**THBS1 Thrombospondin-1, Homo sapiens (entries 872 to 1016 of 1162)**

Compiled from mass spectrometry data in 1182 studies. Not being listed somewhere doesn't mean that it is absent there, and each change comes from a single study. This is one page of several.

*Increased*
frontal cortex tissue homogenates from human donors | Alzheimer's disease (Braak 4-6) vs non-demented controls (Braak 0-3) | 1.6x (n=30)
human Hap1 cells | chloroquine vs untreated | 13x (n=2)
serum-free conditioned culture medium of human hBMSC-TERT bone marrow stromal cells | osteoblastic induction for 3 days vs undifferentiated in basal medium | 53x (n=4)
human HCC827 lung adenocarcinoma cells | gefitinib-resistant HCC827/GR vs parental HCC827 | 5x (n=3)
human HCCLM3 hepatocellular carcinoma cells | TGFB1 (10 ng/mL, 48 h) vs untreated | 5.7x (n=3)
human HCT116 colorectal cancer cells | BRG1 knockout after 8 months vs early time point | 2.7x (n=2)
human HCT116 colorectal carcinoma cells | auranofin vs untreated control | 2.6x (n=3)
human HCT-116 colon cancer cells | CB039 (24 h) vs DMSO | 1.7x (n=4)
human HEK293 cells | ATP5F1B knockout vs wild type | 2.2x (n=3)
human HEK293 wild-type cells | hypoxia (1% O2, 1 week) vs normoxia (21% O2) | 4.6x (n=3)
extracellular vesicles from human HEK-293T cells | TSPAN3 overexpression vs CD63 overexpression | 2.1x (n=3)
human HepG2 hepatoma cells | acetaminophen plus interleukin-6 vs interleukin-6 alone | 1.6x (n=3)
human HepG2 hepatoma cells | acetaminophen vs DMSO vehicle | 2x (n=3)
human HFFF-TERT fibroblasts | MG132 (from 2 h after infection) vs no MG132, in vaccinia virus infection at 12 h | 1.7x (n=3)
secreted proteins in serum-free conditioned medium of human HS-5 bone marrow stromal cells | LYN knockout vs wild type | 16x (n=3)
human HT-1080 fibrosarcoma cells | elesclomol with CuCl2 vs vehicle (DMSO) | 1.6x (n=3)
human HT-1080 fibrosarcoma cells | RSL3 vs vehicle (DMSO) | 1.3x (n=3)
human HT-29 colorectal adenocarcinoma cells | 50 µM mitragynine (24 h) vs DMSO vehicle | 2.2x (n=5)
human hTERT RPE-1 retinal pigment epithelial cells | ionizing radiation-induced senescence vs proliferating cells | 2.6x (n=4)
human Huh7 hepatoma cells | SARS-CoV infection (24 h) vs mock | 1.6x (n=3)
human Huh7 hepatoma cells | 10 mM FAC vs untreated | 1.8x (n=4)
human Huh7 hepatoma cells | 10 mM FAC with copper vs untreated | 1.9x (n=4)
induced hepatocytes differentiated from human iPSCs in culture vs human induced pluripotent stem cells | induced hepatocytes vs iPSCs, both control | 3.8x (n=5)
infrarenal abdominal aorta tissue from human adults | aneurysm tissue without thrombus vs control aorta | 13x (n=5)
decellularized extracellular matrix deposited by iPSC-derived cardiac fibroblasts | pro-fibrotic conditions (no bFGF, higher seeding density) vs control (bFGF) | 2.5x (n=3)
human iPSC-derived cardiomyocytes | day 60 vs day 5 of maturation, wild type | quantified only in WT day 60 flat (n=3)
human iPSC-derived cardiomyocytes | day 60 vs day 5 of maturation, cTnC D65A mutant | quantified only in D65A day 60 flat (n=3)
human iPSC-derived endothelial cells vs human induced pluripotent stem cells | iPSC-derived endothelial cells (day 21) vs undifferentiated iPSCs | 61x (n=3)
human iPSC-derived (KOLF2.1J) neurons differentiated for 21 days | H1N1 (MOI 5, 5 days) vs mock infection | 1.8x (n=3)
human Ff-I01 iPSCs differentiated into hepatocyte-like cells in 2D culture | day 11 of differentiation vs day 0 iPSCs | 2.5x (n=3)
human Ff-I01 iPSCs differentiated into hepatocyte-like cells in 2D culture | day 13 of differentiation vs day 0 iPSCs | 2.6x (n=3)
human Ff-I01 iPSCs differentiated into hepatocyte-like cells in 2D culture | day 17 of differentiation vs day 0 iPSCs | 2.1x (n=2)
human Ff-I01 iPSCs differentiated into hepatocyte-like cells in 2D culture | day 21 of differentiation vs day 0 iPSCs | 3.3x (n=3)
human K029A melanoma cells | pitavastatin (24 h) vs DMSO, in BRAF-inhibitor resistant cells | 1.3x (n=3)
human K029A melanoma cells | chronic BRAF-inhibitor resistant vs parental, both DMSO-treated | 13x (n=3)
human K562 chronic myeloid leukemia cells and their imatinib-resistant derivative ImR | imatinib-resistant ImR vs parental K562, both drug-free | 2.6x (n=4)
culture medium of human kidney PDGFRβ+ mesenchymal cells | TGF-β1 (48 h) vs untreated | 1.4x (n=3)
culture medium of human kidney PDGFRβ+ mesenchymal cells | TGF-β1 (72 h) vs untreated | 1.5x (n=3)
culture medium of human kidney PDGFRβ+ mesenchymal cells | TGF-β1 (96 h) vs untreated | 1.5x (n=3)
liver tissue from patients with hepatocellular carcinoma | hepatocellular carcinoma tumor vs adjacent non-tumor tissue | 3.7x (n=124)
liver tissue of patients with metastatic colorectal cancer vs colon tissue of patients with metastatic colorectal cancer | liver metastasis vs normal adjacent colon mucosa | 9.5x (n=4)
formalin-fixed paraffin-embedded liver tissue from patients with hepatocellular carcinoma | lymphocyte-rich hepatocellular carcinoma vs adjacent normal tissue | 1.7x (n=13)
RIPA-soluble protein fraction of human liver tissue | severe alcohol-related hepatitis vs healthy liver | 9.7x (n=11)
RIPA-soluble protein fraction of human liver tissue | severe alcohol-related hepatitis vs alcohol-related cirrhosis | 5.8x (n=12)
RIPA-insoluble protein fraction of human liver tissue | severe alcohol-related hepatitis vs alcohol-related cirrhosis | 2.3x (n=11)
human LNCaP prostate cancer cells grown in 2D culture | bicalutamide-resistant vs parental | quantified only in Bicalutamide-resistant 2D (n=3)
human LNCaP prostate cancer cells grown in 2D culture | apalutamide-resistant vs parental | quantified only in Apalutamide-resistant 2D (n=3)
human LX2 hepatic stellate cells | 25% cell-free amniotic fluid vs serum-free medium alone | 1.7x (n=3)
human LX2 hepatic stellate cells | TGFb vs serum-free medium alone | 5.3x (n=3)
human LX-2 hepatic stellate cell line lysates | TGF-β1 vs untreated | 3.3x (n=6)
conditioned medium of human LX-2 hepatic stellate cell line | TGF-β1 vs untreated | 3.7x (n=4)
human MCF10A cells | TGF-β1 (10 days) vs untreated | 3x (n=2)
human MCF-7 breast cancer cells | FGF2 (24 h) vs control | 3.7x (n=3)
human MCF-7 breast cancer cells | FGF4 (24 h) vs control | 3.3x (n=3)
human MCF-7 breast cancer cells FACS-sorted from 3D spheroids | co-culture with neural progenitor cells vs spheroids alone | 1.9x (n=4)
human MCF7 breast cancer cells | long-term estrogen-deprived (LTED) vs parental, both serum-starved and unstimulated | 4.2x (n=3)
human MCF7 breast cancer cells | long-term estrogen-deprived (LTED) cells in their own estrogen-free medium vs parental cells in normal medium | 6.4x (n=3)
human MCF7 breast cancer cells | long-term estrogen deprivation vs parental regular medium | 5.5x (n=3)
human MDA-MB-231 breast cancer cells | PLXNB2 siRNA knockdown vs control siRNA, both as clusters | 1.6x (n=3)
human MDA-MB-231 triple-negative breast cancer cells | cisplatin-resistant vs cisplatin-sensitive | 1.9x (n=3)
human MDA-MB-231 breast cancer cells | palbociclib (7 days) vs DMSO, in serum-containing medium | 3.2x (n=2)
human MDA-MB-231 breast cancer cells | palbociclib (7 days) vs DMSO, serum-free medium for the last 24 h | 1.7x (n=3)
human MDA-MB-231 breast cancer cells vs human MCF-10A breast epithelial cells | MDA-MB-231 triple-negative breast cancer cells vs non-tumorigenic MCF-10A cells | 5.2x (n=9)
human MEG-01 megakaryoblastic cells | wild-type FLI1 overexpression vs empty vector | 4.4x (n=4)
human MM.1S multiple myeloma cells | E14 (1 µM, 18 h) vs DMSO | 1.9x (n=4)
human MRC-5 lung fibroblast cells | baicalein vs control, both stimulated with TGF-β1 | 2.2x (n=3)
primary human myotubes differentiated in culture from skeletal muscle myoblasts in serum-free medium | IGF1 supplementation vs none, day 3 of differentiation | 2.5x (n=4)
human NCI-H1975 lung carcinoma cells | TGF-beta (24 h) vs unstimulated | 33x (n=3)
human NCI-H510 small cell lung cancer cells with doxycycline-inducible ONECUT2 | ONECUT2 induction with doxycycline vs uninduced | 4.9x (n=4)
hSYN1::dTomato-positive cells FACS-sorted from telencephalic organoids grown from human H9 dual reporter stem cells | day 120 vs day 40 in hSYN1::dTomato+ neurons | 4.7x (n=3)
human N/TERT keratinocytes grown on fibronectin-coated dishes for 96 h | HPV8 E7 expression vs empty vector | 2x (n=6)
human OV231 ovarian cancer cells | wheldone (1 µM, 24 h) vs DMSO | 1.9x (n=3)
human high-grade serous ovarian cancer cells | BCL2 inhibitor (72 h) vs DMSO | 2.6x (n=3)
human OVCAR3 ovarian cancer cells | wheldone (1 µM, 24 h) vs DMSO | 3.1x (n=3)
human PANC-1 pancreatic cancer cells | PRLX-93936 (500 nM, 10 h) vs DMSO | 2x (n=3)
human PANC-1 pancreatic cancer cells | RMC-7977 (168 h) vs DMSO | 3.6x (n=3)
formalin-fixed paraffin-embedded pancreas tissue from people | acinar cell carcinoma vs normal | 19x (n=9)
formalin-fixed paraffin-embedded pancreas tissue from people | pancreatoblastoma vs normal | 28x (n=9)
formalin-fixed paraffin-embedded pancreas tissue from people | pancreatic ductal adenocarcinoma vs normal | 160x (n=9)
pancreatic cells differentiated in vitro from human embryonic stem cell line HUES8 | day 59 duct-like organoids vs day 13 pancreatic progenitors | 2.1x (n=3)
human PaTu-8902 pancreatic cancer cells | 5 uM brequinar (7 days) vs DMSO | 1.3x (n=3)
human PC-3 prostate cancer cells | long-term zinc treatment vs untreated | 66x (n=3)
human POE Ewing sarcoma cells with doxycycline-inducible EWSR1-FLI1 shRNA | doxycycline-induced EWSR1-FLI1 knockdown vs untreated | 1.8x (n=3)
human PSN1 pancreatic cancer cells | JNJ-64619178 plus indisulam (96 h) vs DMSO | 1.7x (n=8)
human RD-ES Ewing sarcoma cells with doxycycline-inducible EWSR1-FLI1 shRNA | doxycycline-induced EWSR1-FLI1 knockdown vs untreated | 1.9x (n=3)
human ReNcell neural stem cells differentiated into neurons | day 18 vs day 0 of neuronal induction, 2D culture | 4.2x (n=2)
human ReNcell neural stem cells differentiated into neurons | day 3 vs day 0 of neuronal induction, 3D culture | 1.9x (n=2)
human ReNcell neural stem cells differentiated into neurons | day 8 vs day 0 of neuronal induction, 3D culture | 2.4x (n=2)
human ReNcell neural stem cells differentiated into neurons | day 18 vs day 0 of neuronal induction, 3D culture | 2.8x (n=2)
human induced pluripotent stem cell-derived retinal pigment epithelium monolayers | 48 h after enzymatic dissociation vs undissociated monolayer | 1.6x (n=3)
human RPE1 cells arrested in G1 with palbociclib | palbociclib alone (enlarged) vs palbociclib plus Torin1 for 6 days | 1.6x (n=3)
human RPE-1 cell lysates | ADAMTS9 knockout vs wild type | 1.6x (n=4)
human SEM B-cell acute lymphoblastic leukemia cells carrying an auxin-inducible degron on CTCF | CTCF degradation by IAA (48 h) vs untreated | 1.4x (n=3)
in vitro differentiated human SGBS adipocytes | 10 µM TBBPA vs DMSO (4 days) | 1.8x (n=4)
in vitro differentiated human SGBS adipocytes | 10 µM TCBPA vs DMSO (4 days) | 2x (n=4)
in vitro differentiated human SGBS adipocytes | 10 µM TBBPA vs DMSO (8 days) | 1.9x (n=4)
in vitro differentiated human SGBS adipocytes | 10 µM TCBPA vs DMSO (8 days) | 2.2x (n=4)
human SK-HEP-1 hepatocellular carcinoma cells | 3D culture vs 2D culture | 12x (n=4)
skin biopsies of human volunteers | skin incision vs contralateral non-incised skin | 2.2x (n=21)
full-thickness skin biopsies from leg wounds of healthy older adults | 2 days after wounding vs 1 day after wounding | 4x (n=14)
full-thickness skin biopsies from leg wounds of healthy older adults | 7 days after wounding vs 1 day after wounding | 2.6x (n=14)
human SK-MEL-2 melanoma cells | CDS2 knockout vs control sgRNA | 2.8x (n=4)
human pluripotent stem cells differentiating into cerebral organoids | 8 days vs 0 min of differentiation | 2.3x (n=4)
human SU-DHL-6 diffuse large B cell lymphoma cells | EZH2 inhibitor vs DMSO | 1.7x (n=4)
human SW1222 colorectal cancer cells | hypoxia vs normoxia, both at pH 6.4 | 2x (n=3)
human SW1222 colorectal cancer cells | acidic pH 6.4 vs pH 7.4, both in hypoxia | 1.6x (n=3)
intact dorsal forebrain-enriched telencephalic organoids grown from human H9 embryonic stem cells | day 90 vs day 60 | 1.8x (n=3)
human THP-1 cells | Semliki Forest virus infection vs mock | 4.3x (n=4)
PMA-differentiated human THP-1 macrophages | MVA infection (12 h) vs mock-infected (12 h) | 2.1x (n=2)
PMA-differentiated human THP-1 macrophages | MVA infection with cytosine arabinoside (12 h) vs mock-infected (12 h) | 2.1x (n=2)
small extracellular vesicles from human triple-negative breast cancer cells | chloroquine vs untreated | 1.7x (n=3)
human U251 glioblastoma cells under continuous temozolomide treatment | temozolomide for 6 days vs untreated | 1.5x (n=5)
human U251 glioblastoma cells under continuous temozolomide treatment | temozolomide for 10 days vs untreated | 1.7x (n=5)
human U251 glioblastoma cells under continuous temozolomide treatment | temozolomide for 21 days vs untreated | 5.1x (n=5)
human umbilical vein endothelial cells (HUVEC) cultured under flow or static conditions | oscillatory shear stress vs static | 1.7x (n=4)
human UM-Chor1 chordoma cells expressing Cas9 | TBXT-inhibiting DARPin D4 vs control DARPin E3_5, both with non-targeting sgRNA | 2.1x (n=3)
human UM-Chor1 chordoma cells expressing Cas9 | TBXT-inhibiting DARPin D4 vs control DARPin E3_5, both with IGFBP3 knockout | 2.4x (n=3)
tissue-engineered human veins | reconditioning with whole blood vs decellularized | 4.1x (n=15)
decalcified lumbar vertebral cancellous bone from human cadavers | osteoblastic vs osteolytic prostate cancer bone metastasis | 1.5x (n=14)
visceral abdominal adipose tissue of adults | severe obesity vs non-obese controls | 2.1x (n=16)
human WI-38 fibroblast cells | aging vs control | 2.5x

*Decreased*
human 22Rv1 prostate cancer cells vs human RWPE-1 benign prostate epithelial cells | 22Rv1 prostate cancer cells vs benign RWPE-1 cells, both in MEM | quantified only in RWPE-1 MEM (n=3)
migrasomes purified from human 786-O renal carcinoma cells | ITM2B knockdown vs control | 1.5x (n=3)
human A1847 ovarian cancer cells | dBET6-resistant vs parental | 5.6x (n=4)
human A1847 ovarian cancer cells | thalidomide-degrader-resistant vs parental | 3.9x (n=4)
human A375 melanoma cells | A922500 (DGAT1 inhibitor, 72 h) vs untreated | 1.5x (n=3)
human A375 melanoma cells | vemurafenib (24 h) vs untreated | 1.9x (n=3)
BRAF-inhibitor-resistant human A375R melanoma cells selected with PLX4032 | CR-1-31-B (10 nM, 36 h) vs DMSO | 1.6x (n=4)
human A549 cells | influenza A virus infection (18 h) vs mock | 2.5x (n=3)
conditioned medium of human adipocytes differentiated in culture from adipose-derived stem cells | HSL siRNA knockdown vs control GFP siRNA | 2.3x (n=8)
adrenal gland tissue from children | adrenocortical tumour vs normal adrenal tissue | 4.4x (n=32)
vesicle-enriched fraction of conditioned medium from human ARPE-19 cells stably transduced with lentivirus | HSV-1 gG expression vs empty vector | 2.3x (n=5)
primary human brain astrocytes cultured from healthy cortical tissue | SARS-CoV-2 infection vs mock | 1.7x (n=3)
primary human brain astrocytes cultured from healthy cortical tissue | HIV-1 and SARS-CoV-2 co-infection vs mock | 1.5x (n=3)
primary B cells isolated from human peripheral blood and cultured | EBV infection (4 days) vs uninfected | 2.5x (n=3)
primary B cells isolated from human peripheral blood and cultured | EBV infection (7 days) vs uninfected | 4.9x (n=3)
primary B cells isolated from human peripheral blood and cultured | EBV infection (14 days) vs uninfected | 4.3x (n=3)
blood plasma of children | MIS-C acute stage vs febrile viral infection | 2.7x (n=16)
large extracellular vesicles isolated from blood plasma of healthy adults | 7 days storage vs immediate processing, citrate tube | 6.6x (n=3)
extracellular vesicles isolated from human blood plasma | severe vs mild COVID-19 | 4.2x (n=8)
serum from human adults | ventilator-associated pneumonia vs healthy controls | 5.3x (n=4)
concentrated conditioned medium of human bone marrow-derived multipotent stromal cells cultured in serum-free medium | CHIR99021 plus IFN-gamma vs untreated | 1.7x (n=4)
cultured human bone marrow mesenchymal stem cells | ischemia vs 20% oxygen | 2.9x (n=3)
extracellular vesicles released by primary human brain microvascular endothelial cells grown in culture | 50 µM morphine (24 h) vs untreated | 1.5x (n=3)
engineered cardiac microtissues from human embryonic stem cell-derived cardiomyocytes and fibroblasts | hESC-macrophage engraftment vs no macrophages, day 3 | 1.5x (n=7)